Sez6l2 – Seizure 6-like protein 2, Mus musculus [Q4V9Z5]

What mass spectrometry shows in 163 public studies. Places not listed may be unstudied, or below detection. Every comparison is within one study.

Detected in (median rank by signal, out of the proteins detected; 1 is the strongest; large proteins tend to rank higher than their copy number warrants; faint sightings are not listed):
  cerebrospinal fluid  #130 of 900 (8 studies, middle half 110 to 140)
  Purkinje cells  #530 of 2600 (1 study)
  MIN6 cells  #1000 of 5600 (2 studies, 830 to 1200)
  forebrain excitatory neurons  #1100 of 4700 (1 study)
  hypothalamus  #1300 of 6300 (5 studies, 1000 to 2700)
  olfactory bulb  #1100 of 3600 (1 study)
  dentate gyrus  #1200 of 3800 (2 studies, 1000 to 1300)
  pancreatic islets  #1700 of 7200 (4 studies, 1600 to 2000)
  thalamus  #1900 of 8800 (1 study)
  primary neurons  #2000 of 9200 (1 study)
  medial prefrontal cortex  #1000 of 2400 (1 study)
  blood plasma  #1100 of 2400 (1 study)
  cerebellum  #1700 of 5500 (9 studies, middle half 1700 to 2100)
  cortex  #1600 of 4200 (3 studies, 1000 to 1900)
  corpus callosum  #1800 of 5100 (2 studies, 1600 to 2000)
  cultured hippocampal neurons  #1700 of 4400 (1 study)
  brain  #1900 of 5500 (38 studies, middle half 1500 to 2300)
  brainstem  #1900 of 5000 (2 studies, 1800 to 2000)
  hippocampus  #1900 of 4700 (30 studies, middle half 1700 to 2200)
  NSC-34 cells  #2200 of 6300 (1 study)
  nucleus accumbens  #2100 of 5400 (1 study)
  cerebral cortex  #2100 of 5000 (13 studies, middle half 1300 to 2500)
  cortical cultures (Mus musculus with Human alphaherpesvirus 1)  #2000 of 4100 (1 study)
  hippocampal neurons  #2700 of 7300 (2 studies, 2500 to 2800)
  hippocampal graft (Homo sapiens with Mus musculus)  #2700 of 7600 (1 study)
  cortical neurons  #2400 of 6000 (5 studies, 1000 to 2700)
  cortical cultures  #2100 of 4200 (1 study)
  cortical neurons (Mus musculus with West Nile virus)  #2300 of 4800 (1 study)
  cortico-hippocampal neurons  #2100 of 3800 (1 study)
  prefrontal cortex  #2600 of 6200 (3 studies, 2100 to 3500)
  hippocampal CA pyramidal cell layer  #2100 of 3800 (1 study)
  spinal cord  #2100 of 3400 (4 studies, 1800 to 2400)
  dorsal root ganglion  #3600 of 8800 (2 studies, 3500 to 3700)
  mixed forebrain culture  #2200 of 3300 (1 study)
  retina  #3300 of 7300 (3 studies, 2300 to 3500)
  astrocytes  #3100 of 6200 (1 study)
  microglia  #3200 of 6300 (3 studies, 2000 to 5100)
  striatum  #3300 of 6100 (6 studies, 1600 to 4500)
  frontal cortex  #3200 of 5400 (2 studies, 2000 to 4400)
  embryonic cerebral cortex  #3500 of 6200 (2 studies, 3200 to 3700)
  midbrain  #3300 of 5100 (1 study)
  kidney  #4500 of 8200 (2 studies, 3000 to 6100)
  Neuro-2a cells  #4200 of 6900 (3 studies, 2400 to 4400)
  forebrain  #4900 of 7600 (1 study)
  liver  #6000 of 11000 (1 study)
  mammary xenograft tumor (Homo sapiens with Mus musculus)  #5600 of 8300 (1 study)

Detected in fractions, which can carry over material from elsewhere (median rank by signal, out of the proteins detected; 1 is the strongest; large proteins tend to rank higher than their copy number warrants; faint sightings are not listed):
  brain, extracellular vesicles  #640 of 2900 (2 studies, 440 to 830)
  inferior colliculus, synaptosome-enriched P2 fraction  #850 of 4700 (1 study)
  cerebellum, synaptic membranes  #860 of 3000 (1 study)
  brain, membranes  #1100 of 4300 (2 studies, 1100 to 1200)
  cortical neuron soma, soma  #1400 of 5800 (1 study)
  cerebral cortex, cytosol  #2100 of 8200 (1 study)
  hippocampus, cytosol  #2300 of 7800 (1 study)
  cerebral cortex, synaptoneurosomes  #2500 of 8600 (1 study)

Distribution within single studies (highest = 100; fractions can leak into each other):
  brain 100, kidney 54, liver 13
  brain 100, liver 32, kidney 30
  brain 100
  dorsal spinal cord 100, dorsal root ganglion 55

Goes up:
  neocortex lysate of CD-1 mice | P0 vs E17 | 4.1x (n=3)
  polysome fraction from neocortex of CD-1 mice | E17 vs E15.5 | 2.6x (n=3)
  synaptic membrane fraction from striatum of mice | glutamatergic neuron-specific Fbxo7 knockout vs wild type | 2x (n=3)

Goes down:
  pancreatic islets of female mice | beta-cell Vps41 knockout vs floxed control | 1.7x (n=3)
  24 h urine collections from adult LRP2(fl/fl);apoE-Cre mice | proximal tubule megalin deletion vs Cre-negative control, before cardiac arrest and CPR | 4.8x (n=2)

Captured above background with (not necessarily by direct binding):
  biotin-labeled proteins enriched from mouse cerebellum after in vivo photo-proximity labeling with GRID2 nanobody Nb381-DBF and labeling reagent 2 | light irradiation (50 mA) vs 0 mA | quantified only in light 50 mA (n=2)
  primary hippocampal neurons from wild-type neonatal mice cultured to DIV12, biotinylated by antibody-guided proximity labeling | anti-IgLON5 antibody-induced IgLON5 cluster proximity labeling vs control IgG labeling | 2.7x (n=4)
  anti-HA lysosome immunoprecipitates from mouse Neuro-2a neuroblastoma cells | TMEM192-3xHA anti-HA LysoIP vs untagged background, cells without human APOE | 11x (n=3)
  anti-HA lysosome immunoprecipitates from mouse Neuro-2a neuroblastoma cells | TMEM192-3xHA anti-HA LysoIP vs untagged background, cells expressing human APOE4 | 14x (n=3)
  streptavidin pull-downs from ventral midbrain of adult mice with APEX2 expressed in dopaminergic neurons | APEX2 labeling vs APEX2-negative control | quantified only in VM APEX2 (n=4)

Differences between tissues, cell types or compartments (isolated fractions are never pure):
  Mus musculus | brain capillary fraction vs whole brain lysate | 3.5x lower (n=4)
  Mus musculus | isolated brain endothelial cells vs full brain tissue | 6x lower (n=4)
  Mus musculus | dentate gyrus granule cells vs CA pyramidal cells | 2.1x lower (n=2)
  Mus musculus | dorsal spinal cord vs dorsal root ganglia | 1.8x higher (n=6)
  Mus musculus | kidney vs brain | 1.9x lower (n=2)
  Mus musculus | kidney vs brain | 3.4x lower (n=2)
  Mus musculus | liver vs brain | 7.5x lower (n=2)
  Mus musculus | liver vs brain | 3.2x lower (n=2)